Title: Mus musculus V-type proton ATPase subunit G 2 (Atp6v1g2)

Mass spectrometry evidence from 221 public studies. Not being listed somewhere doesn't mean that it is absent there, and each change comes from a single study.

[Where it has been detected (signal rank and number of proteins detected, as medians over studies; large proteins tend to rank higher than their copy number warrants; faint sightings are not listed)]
- somatosensory cortex  rank 38 of 250 (1 study)
- Purkinje cells  rank 160 of 2600 (1 study)
- corpus callosum  rank 230 of 5100 (2 studies, 110 to 340)
- frontal cortex  rank 230 of 4200 (3 studies, 100 to 270)
- motor cortex  rank 160 of 2100 (1 study)
- olfactory bulb  rank 270 of 3600 (3 studies, 94 to 1500)
- striatum  rank 340 of 4700 (11 studies, middle half 220 to 1000)
- cultured hippocampal neurons  rank 340 of 4400 (1 study)
- hippocampus  rank 350 of 4100 (49 studies, middle half 240 to 610)
- primary neurons  rank 550 of 9200 (1 study)
- medial forebrain bundle  rank 230 of 1500 (1 study)
- caudate putamen  rank 240 of 1500 (1 study)
- cerebellum  rank 390 of 3400 (13 studies, middle half 290 to 640)
- ventral mesencephalon  rank 270 of 1500 (1 study)
- brainstem  rank 540 of 5000 (2 studies, 420 to 670)
- thalamus  rank 570 of 5200 (2 studies, 200 to 940)
- cortex  rank 460 of 3400 (4 studies, 160 to 1500)
- forebrain excitatory neurons  rank 580 of 4700 (1 study)
- brain  rank 590 of 4400 (46 studies, middle half 330 to 900)
- spinal cord  rank 550 of 3400 (4 studies, 180 to 760)
- prefrontal cortex  rank 740 of 5600 (4 studies, 580 to 1100)
- retina  rank 670 of 4400 (13 studies, middle half 580 to 1600)
- mixed forebrain culture  rank 590 of 3300 (1 study)
- nucleus accumbens  rank 470 of 1900 (3 studies, 190 to 2800)
- medial prefrontal cortex  rank 550 of 2400 (1 study)
- cerebral cortex  rank 770 of 4500 (15 studies, middle half 360 to 1200)
- hypothalamus  rank 730 of 3900 (9 studies, middle half 350 to 1100)
- circle of Willis  rank 770 of 4000 (1 study)
- dentate gyrus  rank 800 of 3800 (2 studies, 540 to 1100)
- hippocampal CA pyramidal cell layer  rank 820 of 3800 (1 study)
- midbrain  rank 970 of 5100 (1 study)
- dentate gyrus granule cell layer  rank 940 of 3700 (1 study)
- cortico-hippocampal neurons  rank 1000 of 3800 (1 study)
- ventral tegmental area  rank 1100 of 3200 (1 study)
- hippocampal graft (Homo sapiens with Mus musculus)  rank 1700 of 7600 (1 study)
- forebrain  rank 1500 of 4700 (2 studies, 170 to 2800)
- neural retina  rank 1800 of 6200 (2 studies, 800 to 2800)
- cortical neurons  rank 1700 of 5200 (8 studies, middle half 1400 to 2700)
- peripheral nerve  rank 1300 of 2900 (1 study)
- suprachiasmatic nucleus  rank 1000 of 1500 (1 study)
- hippocampal neurons  rank 2300 of 7300 (2 studies, 400 to 4200)
- MIN6 cells  rank 2500 of 8300 (1 study)
- cortical GFP-negative cells  rank 2000 of 4700 (1 study)
- sciatic nerve  rank 2600 of 6800 (4 studies, 1300 to 4500)
- dorsal root ganglion  rank 3300 of 7900 (3 studies, 2800 to 4000)
- astrocytes  rank 3200 of 6200 (1 study)
- brain endothelial cells  rank 3100 of 5500 (3 studies, 2900 to 3700)
- microglia  rank 3500 of 6000 (3 studies, 3400 to 5900)
- embryonic cerebral cortex  rank 3500 of 5300 (1 study)

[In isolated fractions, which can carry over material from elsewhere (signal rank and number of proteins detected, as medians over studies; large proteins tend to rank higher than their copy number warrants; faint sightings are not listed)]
- cortical neuron neurites, neurites  rank 83 of 4500 (1 study)
- cortical neuron soma, soma  rank 150 of 5800 (1 study)
- inferior colliculus, synaptosome-enriched P2 fraction  rank 240 of 4700 (1 study)
- hippocampus, cytosol  rank 330 of 7800 (1 study)
- cerebral cortex, synaptosomes  rank 410 of 8100 (1 study)
- spinal cord, insoluble fraction  rank 330 of 3800 (1 study)
- hippocampus, autophagic vesicles  rank 230 of 1800 (1 study)
- cerebral cortex, cytosol  rank 510 of 8200 (1 study)
- synaptosomes  rank 280 of 2300 (2 studies, 240 to 310)
- brain, mitochondria  rank 310 of 2700 (2 studies, 300 to 320)
- hippocampus, soluble fraction  rank 260 of 1500 (1 study)
- brain, synaptosomes  rank 290 of 1800 (1 study)
- hippocampus, synaptosomes  rank 410 of 3100 (5 studies, 220 to 830)
- cortical neurons, membranes  rank 340 of 1900 (1 study)
- striatum, synaptosomes  rank 530 of 4300 (2 studies, 110 to 940)
- frontal cortex, synaptosomes  rank 440 of 3000 (1 study)
- cerebral cortex, synaptic membranes  rank 290 of 1100 (1 study)
- brain, synaptoneurosomes  rank 640 of 4300 (1 study)
- cerebral cortex, synaptic fraction  rank 420 of 1700 (1 study)
- striatum, synaptic membranes  rank 560 of 2700 (2 studies, 400 to 720)
- cerebral cortex, synaptoneurosomes  rank 970 of 5500 (2 studies, 540 to 1400)
- brain, membranes  rank 940 of 4000 (2 studies, 610 to 1300)

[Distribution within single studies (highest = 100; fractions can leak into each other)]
- telencephalon 100, cerebellum 68, skeletal muscle 38, spleen 37, down to kidney 29
- cerebral cortex 100, hippocampus 87, cerebellum 48
- brain 100, liver 9, kidney 8
- brain 100
- dorsal spinal cord 100, sciatic nerve 35, dorsal root ganglion 12

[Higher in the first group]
- Myc knockout vs control — splenic follicular B cells from mice, sorted and activated in culture with anti-IgM and IL-4 for 24 h — 2.6-fold (n=3)
- 4 weeks vs 1 week of age — brain of C57BL/6J mice — 3.4-fold (n=9)
- 14-week-old vs 4-week-old females — sciatic nerve of C57BL/6J mice — 2.3-fold (n=3)

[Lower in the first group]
- spike protein vs PBS, both after traumatic brain injury — brain of mice — 2.2-fold (n=5)
- spared nerve injury vs sham surgery, 14 days after — sciatic nerve of 4-week-old male mice — 1.5-fold (n=6)

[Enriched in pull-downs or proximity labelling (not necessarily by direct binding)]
- PSD95-FLAG pull-down vs no-FLAG control — anti-FLAG pull-downs from hippocampus of P150 mice — quantified only in P150 hippocampus WT (n=3)

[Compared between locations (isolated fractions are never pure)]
- isolated brain endothelial cells vs full brain tissue — Mus musculus — 38-fold lower (n=4)
- dorsal spinal cord vs dorsal root ganglia — Mus musculus — 8.5-fold higher (n=6)
- kidney vs brain — Mus musculus — 12-fold lower (n=2)
- liver vs brain — Mus musculus — 11-fold lower (n=2)
- telencephalon vs cerebellum — Mus musculus — 1.4-fold higher (n=4)